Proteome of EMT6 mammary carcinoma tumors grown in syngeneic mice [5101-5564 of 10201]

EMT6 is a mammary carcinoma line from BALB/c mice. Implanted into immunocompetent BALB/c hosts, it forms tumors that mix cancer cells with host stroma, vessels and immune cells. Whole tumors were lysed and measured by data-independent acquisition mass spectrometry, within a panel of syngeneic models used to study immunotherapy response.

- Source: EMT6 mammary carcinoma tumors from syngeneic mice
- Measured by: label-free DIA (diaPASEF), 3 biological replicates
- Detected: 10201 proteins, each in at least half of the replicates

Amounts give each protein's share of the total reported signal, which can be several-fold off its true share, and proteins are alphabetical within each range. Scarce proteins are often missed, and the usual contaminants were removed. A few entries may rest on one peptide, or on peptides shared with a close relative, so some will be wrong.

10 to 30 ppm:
gene_name,protein_name
Abhd17b,Alpha/beta hydrolase domain-containing protein 17B
Abhd4,(Lyso)-N-acylphosphatidylethanolamine lipase
Acad11,Acyl-CoA dehydrogenase family member 11
Acyp2,Acylphosphatase-2
Adarb1,Double-stranded RNA-specific editase 1
Adat2,tRNA-specific adenosine deaminase 2
Adh7,All-trans-retinol dehydrogenase [NAD(+)] ADH7
Aen,Apoptosis-enhancing nuclease
Agap3,"Arf-GAP with GTPase, ANK repeat and PH domain-containing protein 3"
Agfg2,Arf-GAP domain and FG repeat-containing protein 2
Ahsa2,Activator of 90 kDa heat shock protein ATPase homolog 2
Akap1,"A-kinase anchor protein 1, mitochondrial"
Akap10,"A-kinase anchor protein 10, mitochondrial"
Akap13,A-kinase anchor protein 13
Akap9,A-kinase anchor protein 9
Alcam,CD166 antigen
Alg11,"GDP-Man:Man(3)GlcNAc(2)-PP-Dol alpha-1,2-mannosyltransferase"
Alg3,"Dol-P-Man:Man(5)GlcNAc(2)-PP-Dol alpha-1,3-mannosyltransferase"
Alkbh3,Alpha-ketoglutarate-dependent dioxygenase alkB homolog 3
Ank3,Ankyrin-3
Ankle2,Ankyrin repeat and LEM domain-containing protein 2
Ankmy2,Ankyrin repeat and MYND domain-containing protein 2
Ankrd46,Ankyrin repeat domain-containing protein 46
Ankrd52,Serine/threonine-protein phosphatase 6 regulatory ankyrin repeat subunit C
Ankzf1,tRNA endonuclease ANKZF1
Ap4m1,AP-4 complex subunit mu-1
Araf,Serine/threonine-protein kinase A-Raf
Arg2,"Arginase-2, mitochondrial"
Arhgap30,Rho GTPase-activating protein 30
Arhgef5,Rho guanine nucleotide exchange factor 5
Arid2,AT-rich interactive domain-containing protein 2
Arih2,E3 ubiquitin-protein ligase ARIH2
Arl5a,ADP-ribosylation factor-like protein 5A
Arl6ip6,ADP-ribosylation factor-like protein 6-interacting protein 6
Arpc1a,Actin-related protein 2/3 complex subunit 1A
Arpp19,cAMP-regulated phosphoprotein 19
Ascc2,Activating signal cointegrator 1 complex subunit 2
Atg101,Autophagy-related protein 101
Atg2a,Autophagy-related protein 2 homolog A
Atg2b,Autophagy-related protein 2 homolog B
Atm,Serine-protein kinase ATM
Atp1b1,Sodium/potassium-transporting ATPase subunit beta-1
Atp6ap2,Renin receptor
Atp6v0d2,V-type proton ATPase subunit d 2
Atrn,Attractin
Atxn1,Ataxin-1
Atxn2,Ataxin-2
Atxn7l3b,Ataxin-7-like protein 3B
Avl9,Late secretory pathway protein AVL9 homolog
B3glct,"Beta-1,3-glucosyltransferase"
B4galt5,"Beta-1,4-galactosyltransferase 5"
Bcr,Breakpoint cluster region protein
Bin2,Bridging integrator 2
Bltp3b,Bridge-like lipid transfer protein family member 3B
Bnip3,BCL2/adenovirus E1B 19 kDa protein-interacting protein 3
Bod1l,Biorientation of chromosomes in cell division protein 1-like 1
Brap,BRCA1-associated protein
Btk,Tyrosine-protein kinase BTK
Bud31,Protein BUD31 homolog
C1d,Nuclear nucleic acid-binding protein C1D
C1galt1c1,C1GALT1-specific chaperone 1
Cab39l,Calcium-binding protein 39-like
Cacna1s,Voltage-dependent L-type calcium channel subunit alpha-1S
Cactin,Splicing factor Cactin
Capn15,Calpain-15
Ccdc12,Coiled-coil domain-containing protein 12
Ccdc167,Coiled-coil domain-containing protein 167
Ccm2,Cerebral cavernous malformations protein 2 homolog
Ccn1,CCN family member 1
Ccna2,Cyclin-A2
Ccnh,Cyclin-H
Cd99,CD99 antigen
Cdc26,Anaphase-promoting complex subunit CDC26
Cdkn2aipnl,CDKN2AIP N-terminal-like protein
Cdr2l,Cerebellar degeneration-related protein 2-like
Cdv3,Protein CDV3
Celf2,CUGBP Elav-like family member 2
Cenpv,Centromere protein V
Cfap418,Cilia- and flagella-associated protein 418
Cfd,Complement factor D
Champ1,Chromosome alignment-maintaining phosphoprotein 1
Chek1,Serine/threonine-protein kinase Chk1
Chka,Choline kinase alpha
Chkb,Choline/ethanolamine kinase
Chmp7,Charged multivesicular body protein 7
Chrac1,Chromatin accessibility complex protein 1
Chtf18,Chromosome transmission fidelity protein 18 homolog
Cisd3,"CDGSH iron-sulfur domain-containing protein 3, mitochondrial"
Clcn3,H(+)/Cl(-) exchange transporter 3
Clcn7,H(+)/Cl(-) exchange transporter 7
Clec10a,C-type lectin domain family 10 member A
Clk3,Dual specificity protein kinase CLK3
Clk4,Dual specificity protein kinase CLK4
Cmss1,Protein CMSS1
Cnep1r1,Nuclear envelope phosphatase-regulatory subunit 1
Cnpy3,Protein canopy homolog 3
Col15a1,Collagen alpha-1(XV) chain
Coq5,"2-methoxy-6-polyprenyl-1,4-benzoquinol methylase, mitochondrial"
Cox15,Heme A synthase COX15
Crls1,Cardiolipin synthase (CMP-forming)
Csnk1g2,Casein kinase I isoform gamma-2
Ctdsp1,Carboxy-terminal domain RNA polymerase II polypeptide A small phosphatase 1
Ctdspl,CTD small phosphatase-like protein
Cx3cl1,Fractalkine
Cxxc1,CXXC-type zinc finger protein 1
Cyb561a3,Lysosomal membrane ascorbate-dependent ferrireductase CYB561A3
Cyb5r4,Cytochrome b5 reductase 4
Cyp4f3,Cytochrome P450 4F3
Cyp4v2,Cytochrome P450 4V2
D2hgdh,"D-2-hydroxyglutarate dehydrogenase, mitochondrial"
Dars2,"Aspartate--tRNA ligase, mitochondrial"
Dcaf1,DDB1- and CUL4-associated factor 1
Ddx11,ATP-dependent DNA helicase DDX11
Dhrs13,Dehydrogenase/reductase SDR family member 13
Dhx33,ATP-dependent RNA helicase DHX33
Dido1,Death-inducer obliterator 1
Dnajc25,DnaJ homolog subfamily C member 25
Dpt,Dermatopontin
Dync2li1,Cytoplasmic dynein 2 light intermediate chain 1
Eeig2,EEIG family member 2
Ehmt1,Histone-lysine N-methyltransferase EHMT1
Eif4e3,Eukaryotic translation initiation factor 4E type 3
Eml3,Echinoderm microtubule-associated protein-like 3
Ep300,Histone acetyltransferase p300
Ephb4,Ephrin type-B receptor 4
Epx,Eosinophil peroxidase
Ero1b,ERO1-like protein beta
Errfi1,ERBB receptor feedback inhibitor 1
Esrp2,Epithelial splicing regulatory protein 2
Evi2b,Protein EVI2B
Ext1,Exostosin-1
Fads2,Acyl-CoA 6-desaturase
Fahd1,"Oxaloacetate tautomerase FAHD1, mitochondrial"
Fam76b,Protein FAM76B
Fastkd2,"FAST kinase domain-containing protein 2, mitochondrial"
Fbn2,Fibrillin-2
Fbxl15,F-box/LRR-repeat protein 15
Fbxw11,F-box/WD repeat-containing protein 11
Fes,Tyrosine-protein kinase Fes/Fps
Fkrp,Ribitol 5-phosphate transferase FKRP
Fmn1,Formin-1
Fmnl3,Formin-like protein 3
Foxp1,Forkhead box protein P1
Fxn,"Frataxin, mitochondrial"
Galnt4,Polypeptide N-acetylgalactosaminyltransferase 4
Gcc2,GRIP and coiled-coil domain-containing protein 2
Gchfr,GTP cyclohydrolase 1 feedback regulatory protein
Gdap2,Ganglioside-induced differentiation-associated protein 2
Gdpd1,Lysophospholipase D GDPD1
Gfm2,"Ribosome-releasing factor 2, mitochondrial"
Gfod1,Glucose-fructose oxidoreductase domain-containing protein 1
Ggps1,Geranylgeranyl pyrophosphate synthase
Gltp,Glycolipid transfer protein
Gmeb2,Glucocorticoid modulatory element-binding protein 2
Gna14,Guanine nucleotide-binding protein subunit alpha-14
Gpat3,Glycerol-3-phosphate acyltransferase 3
Gpc4,Glypican-4
Gpc6,Glypican-6
Gpcpd1,Glycerophosphocholine phosphodiesterase GPCPD1
Gpm6b,Neuronal membrane glycoprotein M6-b
Gpr84,G-protein coupled receptor 84
Gpr89,Golgi pH regulator
Gpsm2,G-protein-signaling modulator 2
Grpel2,"GrpE protein homolog 2, mitochondrial"
Gstt3,Glutathione S-transferase theta-3
Gtf2e2,General transcription factor IIE subunit 2
Gtf2h4,General transcription factor IIH subunit 4
Gulp1,PTB domain-containing engulfment adapter protein 1
Gxylt1,Glucoside xylosyltransferase 1
Gzmf,Granzyme F
Haus5,HAUS augmin-like complex subunit 5
Hbb-bh1,Hemoglobin subunit beta-H1
Hdhd3,Haloacid dehalogenase-like hydrolase domain-containing protein 3
Heatr5b,HEAT repeat-containing protein 5B
Hip1r,Huntingtin-interacting protein 1-related protein
Hmg20a,High mobility group protein 20A
Hnmt,Histamine N-methyltransferase
Hps6,BLOC-2 complex member HPS6
Hsd3b7,3 beta-hydroxysteroid dehydrogenase type 7
Hspa12b,Heat shock 70 kDa protein 12B
Ifi205a,Interferon-activable protein 205-A
Il17re,Interleukin-17 receptor E
Il18,Interleukin-18
Il36g,Interleukin-36 gamma
Isca1,"Iron-sulfur cluster assembly 1 homolog, mitochondrial"
Isg20l2,Interferon-stimulated 20 kDa exonuclease-like 2
Itfg2,KICSTOR complex protein ITFG2
Jpt2,Jupiter microtubule associated homolog 2
Kat7,Histone acetyltransferase KAT7
Kdm3b,Lysine-specific demethylase 3B
Kdm4a,Lysine-specific demethylase 4A
Kdm5c,Lysine-specific demethylase 5C
Kgd4,Alpha-ketoglutarate dehydrogenase component 4
Kif15,Kinesin-like protein KIF15
Kif20a,Kinesin-like protein KIF20A
Kifap3,Kinesin-associated protein 3
Lage3,EKC/KEOPS complex subunit Lage3
Letmd1,LETM1 domain-containing protein 1
Lipe,Hormone-sensitive lipase
Lmcd1,LIM and cysteine-rich domains protein 1
Loxl4,Lysyl oxidase homolog 4
Lpxn,Leupaxin
Lrrc20,Leucine-rich repeat-containing protein 20
Lsm14a,Protein LSM14 homolog A
Ltc4s,Leukotriene C4 synthase
Ly6a,Lymphocyte antigen 6A-2/6E-1
Ly86,Lymphocyte antigen 86
Lyrm4,LYR motif-containing protein 4
Mafg,Transcription factor MafG
Maip1,"m-AAA protease-interacting protein 1, mitochondrial"
Manbal,Protein MANBAL
Mapre3,Microtubule-associated protein RP/EB family member 3
Mark2,Serine/threonine-protein kinase MARK2
Mau2,MAU2 chromatid cohesion factor homolog
Mcl1,Induced myeloid leukemia cell differentiation protein Mcl-1 homolog
Med24,Mediator of RNA polymerase II transcription subunit 24
Mettl13,eEF1A lysine and N-terminal methyltransferase
Mfap5,Microfibrillar-associated protein 5
Micall1,MICAL-like protein 1
Micos13,MICOS complex subunit MIC13
Mmp12,Macrophage metalloelastase
Mmp25,Matrix metalloproteinase-25
Mon1b,Vacuolar fusion protein MON1 homolog B
Mphosph6,M-phase phosphoprotein 6
Mpv17,Mitochondrial inner membrane protein Mpv17
Mrpl10,Large ribosomal subunit protein uL10m
Mrpl16,Large ribosomal subunit protein uL16m
Mrpl32,Large ribosomal subunit protein bL32m
Mrps10,Small ribosomal subunit protein uS10m
Ms4a3,Membrane-spanning 4-domains subfamily A member 3
Msln,Mesothelin
Mtif2,"Translation initiation factor IF-2, mitochondrial"
Mtmr12,Myotubularin-related protein 12
Mtres1,Mitochondrial transcription rescue factor 1
Mtss1,Protein MTSS 1
Mug2,Murinoglobulin-2
Myo7a,Unconventional myosin-VIIa
Nat2,Arylamine N-acetyltransferase 2
Nbn,Nibrin
Nck2,Cytoplasmic protein NCK2
Ncor1,Nuclear receptor corepressor 1
Nde1,Nuclear distribution protein nudE homolog 1
Ndfip1,NEDD4 family-interacting protein 1
Ndufaf4,NADH dehydrogenase [ubiquinone] 1 alpha subcomplex assembly factor 4
Ndufv3,"NADH dehydrogenase [ubiquinone] flavoprotein 3, mitochondrial"
Nedd9,Enhancer of filamentation 1
Ngly1,Peptide-N(4)-(N-acetyl-beta-glucosaminyl)asparagine amidase
Nhsl3,NHS-like protein 3
Nmes1,Normal mucosa of esophagus-specific gene 1 protein
Nmnat1,Nicotinamide/nicotinic acid mononucleotide adenylyltransferase 1
Nol3,Nucleolar protein 3
Nol7,U3 small nucleolar RNA-associated protein NOL7
Nol8,Nucleolar protein 8
Nop9,Nucleolar protein 9
Nosip,Nitric oxide synthase-interacting protein
Notch3,Neurogenic locus notch homolog protein 3
Nr2f2,COUP transcription factor 2
Nsd2,Histone-lysine N-methyltransferase NSD2
Ntaq1,Protein N-terminal glutamine amidohydrolase
Nufip2,FMR1-interacting protein NUFIP2
Numb,Protein numb homolog
Orc3,Origin recognition complex subunit 3
Orc4,Origin recognition complex subunit 4
Orc5,Origin recognition complex subunit 5
Ormdl1,ORM1-like protein 1
Ormdl3,ORM1-like protein 3
Ostm1,Osteopetrosis-associated transmembrane protein 1
Otud7a,OTU domain-containing protein 7A
P01644,Ig kappa chain V-V region HP R16.7
P01660,Ig kappa chain V-III region PC 3741/TEPC 111
Pafah2,"Platelet-activating factor acetylhydrolase 2, cytoplasmic"
Pank4,4'-phosphopantetheine phosphatase
Parvg,Gamma-parvin
Patz1,POZ (BTB) and AT hook-containing zinc finger 1
Pcdh18,Protocadherin 18
Pcdh19,Protocadherin-19
Pdcl,Phosducin-like protein
Pdk4,"[Pyruvate dehydrogenase (acetyl-transferring)] kinase isozyme 4, mitochondrial"
Pdpk1,3-phosphoinositide-dependent protein kinase 1
Pex1,Peroxisomal ATPase PEX1
Pex13,Peroxisomal membrane protein PEX13
Pfn2,Profilin-2
Phf10,PHD finger protein 10
Phf6,PHD finger protein 6
Phf8,Histone lysine demethylase PHF8
Phxr5,Putative per-hexamer repeat protein 5
Pip4k2b,Phosphatidylinositol 5-phosphate 4-kinase type-2 beta
Pip5k1c,Phosphatidylinositol 4-phosphate 5-kinase type-1 gamma
Pipox,Peroxisomal sarcosine oxidase
Pkd2,Polycystin-2
Plat,Tissue-type plasminogen activator
Pld1,Phospholipase D1
Plk2,Serine/threonine-protein kinase PLK2
Plpp2,Phospholipid phosphatase 2
Plxdc1,Plexin domain-containing protein 1
Pnpo,Pyridoxine-5'-phosphate oxidase
Polr1g,DNA-directed RNA polymerase I subunit RPA34
Pop7,Ribonuclease P protein subunit p20
Ppfia3,Liprin-alpha-3
Ppil3,Peptidyl-prolyl cis-trans isomerase-like 3
Ppp1r12c,Protein phosphatase 1 regulatory subunit 12C
Ppp1r14b,Protein phosphatase 1 regulatory subunit 14B
Ppp2r5b,Serine/threonine-protein phosphatase 2A 56 kDa regulatory subunit beta isoform
Ppt2,Lysosomal thioesterase PPT2
Prepl,Prolyl endopeptidase-like
Prkcb,Protein kinase C beta type
Pros1,Vitamin K-dependent protein S
Prxl2b,Prostamide/prostaglandin F synthase
Psme3ip1,PSME3-interacting protein
Psmg4,Proteasome assembly chaperone 4
Ptpmt1,Phosphatidylglycerophosphatase and protein-tyrosine phosphatase 1
Ptprk,Receptor-type tyrosine-protein phosphatase kappa
Ptx3,Pentraxin-related protein PTX3
Pvalb,Parvalbumin alpha
Pxylp1,2-phosphoxylose phosphatase 1
Pyhin1,Pyrin and HIN domain-containing protein 1
Q8VE95,UPF0598 protein C8orf82 homolog
Q9D7E4,UPF0449 protein C19orf25 homolog
R3hcc1,R3H and coiled-coil domain-containing protein 1
Rab29,Ras-related protein Rab-7L1
Rab4a,Ras-related protein Rab-4A
Rabepk,Rab9 effector protein with kelch motifs
Rabl3,Rab-like protein 3
Rad1,Cell cycle checkpoint protein RAD1
Ranbp10,Ran-binding protein 10
Rarres2,Retinoic acid receptor responder protein 2
Rbm19,Probable RNA-binding protein 19
Rce1,CAAX prenyl protease 2
Rdh14,Retinol dehydrogenase 14
Reep3,Receptor expression-enhancing protein 3
Relb,Transcription factor RelB
Relch,RAB11-binding protein RELCH
Rfwd3,E3 ubiquitin-protein ligase RFWD3
Rin2,Ras and Rab interactor 2
Riok1,Serine/threonine-protein kinase RIO1
Rnf13,E3 ubiquitin-protein ligase RNF13
Rnpc3,RNA-binding region-containing protein 3
Rps6kb1,Ribosomal protein S6 kinase beta-1
Rrp8,Ribosomal RNA-processing protein 8
Rsad2,S-adenosylmethionine-dependent nucleotide dehydratase RSAD2
Rspry1,RING finger and SPRY domain-containing protein 1
Rufy2,RUN and FYVE domain-containing protein 2
Rufy3,Protein RUFY3
Rusf1,RUS family member 1
Saa1,Serum amyloid A-1 protein
Saal1,Protein SAAL1
Sap130,Histone deacetylase complex subunit SAP130
Sap30,Histone deacetylase complex subunit SAP30
Sarg,Specifically androgen-regulated gene protein
Scaf4,SR-related and CTD-associated factor 4
Sdad1,Protein SDA1 homolog
Sde2,Splicing regulator SDE2
Sdr39u1,Epimerase family protein SDR39U1
Selenok,Selenoprotein K
Setd1a,Histone-lysine N-methyltransferase SETD1A
Setx,Probable helicase senataxin
Shcbp1,SHC SH2 domain-binding protein 1
Sidt2,SID1 transmembrane family member 2
Sigirr,Single Ig IL-1-related receptor
Sil1,Nucleotide exchange factor SIL1
Sirpa,Tyrosine-protein phosphatase non-receptor type substrate 1
Slc11a2,Natural resistance-associated macrophage protein 2
Slc12a6,Solute carrier family 12 member 6
Slc14a1,Urea transporter 1
Slc30a1,Proton-coupled zinc antiporter SLC30A1
Slc30a6,Zinc transporter 6
Slc39a11,Zinc transporter ZIP11
Slc43a3,Equilibrative nucleobase transporter 1
Slc66a3,Solute carrier family 66 member 3
Slc6a4,Sodium-dependent serotonin transporter
Slc6a8,Sodium- and chloride-dependent creatine transporter 1
Smarcd1,SWI/SNF-related matrix-associated actin-dependent regulator of chromatin subfamily D member 1
Smarcd3,SWI/SNF-related matrix-associated actin-dependent regulator of chromatin subfamily D member 3
Smg1,Serine/threonine-protein kinase SMG1
Smyd2,N-lysine methyltransferase SMYD2
Snap47,Synaptosomal-associated protein 47
Snx14,Sorting nexin-14
Spast,Spastin
Spon1,Spondin-1
Srek1,Splicing regulatory glutamine/lysine-rich protein 1
Srgap1,SLIT-ROBO Rho GTPase-activating protein 1
Stard3,StAR-related lipid transfer protein 3
Stk26,Serine/threonine-protein kinase 26
Surf1,Surfeit locus protein 1
Suz12,Polycomb protein Suz12
Taco1,Translational activator of cytochrome c oxidase 1
Taf5,Transcription initiation factor TFIID subunit 5
Taf6l,TAF6-like RNA polymerase II p300/CBP-associated factor-associated factor 65 kDa subunit 6L
Tasor,Protein TASOR
Tbc1d10b,TBC1 domain family member 10B
Terf2,Telomeric repeat-binding factor 2
Tfb1m,"Dimethyladenosine transferase 1, mitochondrial"
Tgfb1,Transforming growth factor beta-1 proprotein
Tgfbr1,TGF-beta receptor type-1
Tgfbr2,TGF-beta receptor type-2
Tgfbr3,Transforming growth factor beta receptor type 3
Thada,tRNA (32-2'-O)-methyltransferase regulator THADA
Thbd,Thrombomodulin
Themis2,Protein THEMIS2
Tigar,"Fructose-2,6-bisphosphatase TIGAR"
Tjap1,Tight junction-associated protein 1
Tle3,Transducin-like enhancer protein 3
Tlr3,Toll-like receptor 3
Tlr7,Toll-like receptor 7
Tm2d3,TM2 domain-containing protein 3
Tmed3,Transmembrane emp24 domain-containing protein 3
Tmem179b,Transmembrane protein 179B
Tmub1,Transmembrane and ubiquitin-like domain-containing protein 1
Tnfaip2,Tumor necrosis factor alpha-induced protein 2
Tpmt,Thiopurine S-methyltransferase
Tprg1l,Tumor protein p63-regulated gene 1-like protein
Tpst1,Protein-tyrosine sulfotransferase 1
Traf2,TNF receptor-associated factor 2
Trim3,Tripartite motif-containing protein 3
Trim32,E3 ubiquitin-protein ligase TRIM32
Trmt5,tRNA (guanine(37)-N(1))-methyltransferase
Tsr2,Pre-rRNA-processing protein TSR2 homolog
Tstd3,Thiosulfate sulfurtransferase/rhodanese-like domain-containing protein 3
Ttc7a,Tetratricopeptide repeat protein 7A
Tubb3,Tubulin beta-3 chain
Tusc3,Dolichyl-diphosphooligosaccharide--protein glycosyltransferase subunit TUSC3
Txndc15,Thioredoxin domain-containing protein 15
Ube2g1,Ubiquitin-conjugating enzyme E2 G1
Ubl7,Ubiquitin-like protein 7
Ubxn6,UBX domain-containing protein 6
Uqcc1,Ubiquinol-cytochrome c reductase complex assembly factor 1
Uros,Uroporphyrinogen-III synthase
Usp25,Ubiquitin carboxyl-terminal hydrolase 25
Usp40,Ubiquitin carboxyl-terminal hydrolase 40
Usp46,Ubiquitin carboxyl-terminal hydrolase 46
Usp48,Ubiquitin carboxyl-terminal hydrolase 48
Utp14b,U3 small nucleolar RNA-associated protein 14 homolog B
Utp25,U3 small nucleolar RNA-associated protein 25 homolog
Uvrag,UV radiation resistance-associated protein
Uxt,Protein UXT
Vamp4,Vesicle-associated membrane protein 4
Vcpkmt,Protein N-lysine methyltransferase METTL21D
Vegfa,"Vascular endothelial growth factor A, long form"
Vps13a,Intermembrane lipid transfer protein VPS13A
Vps37a,Vacuolar protein sorting-associated protein 37A
Vps37b,Vacuolar protein sorting-associated protein 37B
Wac,WW domain-containing adapter protein with coiled-coil
Washc3,WASH complex subunit 3
Wbp4,WW domain-binding protein 4
Wdr47,WD repeat-containing protein 47
Wdr81,WD repeat-containing protein 81
Wdr83,WD repeat domain-containing protein 83
Wwc2,Protein WWC2
Wwox,WW domain-containing oxidoreductase
Ylpm1,YLP motif-containing protein 1
Ythdf1,YTH domain-containing family protein 1
Zbed6,Zinc finger BED domain-containing protein 6
Zc3h13,Zinc finger CCCH domain-containing protein 13
Zc3h18,Zinc finger CCCH domain-containing protein 18
Zdhhc17,Palmitoyltransferase ZDHHC17
Zdhhc6,Palmitoyltransferase ZDHHC6
Zfyve1,Zinc finger FYVE domain-containing protein 1
Zmiz1,Zinc finger MIZ domain-containing protein 1
Zmym2,Zinc finger MYM-type protein 2
Znf462,Zinc finger protein 462
Znf592,Zinc finger protein 592
Znf598,E3 ubiquitin-protein ligase ZNF598
Znf800,Zinc finger protein 800
Znhit2,Zinc finger HIT domain-containing protein 2